== FMOGS-OX5 – Flavin-containing monooxygenase FMO GS-OX5 in Arabidopsis thaliana ==

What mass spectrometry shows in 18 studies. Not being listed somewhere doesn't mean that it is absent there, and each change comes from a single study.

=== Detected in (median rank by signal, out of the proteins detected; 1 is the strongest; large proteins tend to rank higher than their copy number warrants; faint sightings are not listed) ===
cultured cells  no. 1300 of 2800 (1 study)
root  no. 2100 of 6600 (5 studies, 680 to 2500)
shoot  no. 2000 of 6100 (2 studies, 670 to 3400)
leaf  no. 1900 of 3500 (2 studies, 1800 to 1900)
seedling  no. 2900 of 6000 (6 studies, 1800 to 3600)
cell suspension culture  no. 2800 of 4800 (1 study)
whole plant  no. 4800 of 7700 (2 studies, 2700 to 6900)

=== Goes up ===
150 mM NaCl for 2 days vs untreated, in Col-0 — seedlings of Arabidopsis thaliana Col-0 — 2.5× (n=3)
light-grown vs dark-grown — Arabidopsis thaliana cell suspension cultures — 1.7× (n=4)
nitrogen starvation vs control with nitrogen — Arabidopsis thaliana Col-0 plants — 2.9× (n=4)
nitrogen starvation vs control with nitrogen, in atg5 knockout — Arabidopsis thaliana plants — 3.7× (n=4)
nitrogen starvation vs control with nitrogen, in atg7 knockout — Arabidopsis thaliana plants — 2.6× (n=4)
nitrogen starvation vs control with nitrogen, in atg8 nine-gene mutant — Arabidopsis thaliana plants — 1.8× (n=4)

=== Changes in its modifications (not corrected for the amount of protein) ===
K447 ubiquitination (K-ε-GG) (A8MRX0): dexamethasone (10 µM, 6 h, VND7 induction) vs mock, in VND7-VP16-GR line — 10-day-old Arabidopsis thaliana seedlings — quantified only in VND7 mock (n=4)